## pvdO – PvdO in Pseudomonas aeruginosa

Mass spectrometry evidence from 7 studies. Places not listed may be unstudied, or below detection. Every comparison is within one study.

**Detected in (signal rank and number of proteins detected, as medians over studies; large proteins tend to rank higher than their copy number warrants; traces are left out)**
- cultured cells | no. 1100 of 2600 (7 studies, 51 to 3000)
- intracellular in epithelial cells (Pseudomonas aeruginosa with Homo sapiens) | no. 1800 of 4200 (1 study)

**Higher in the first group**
- nutrient-replete growth vs 48 h nitrogen starvation [Pseudomonas aeruginosa UCBPP-PA14 cells in MOPS minimal medium]: 40x (n=4)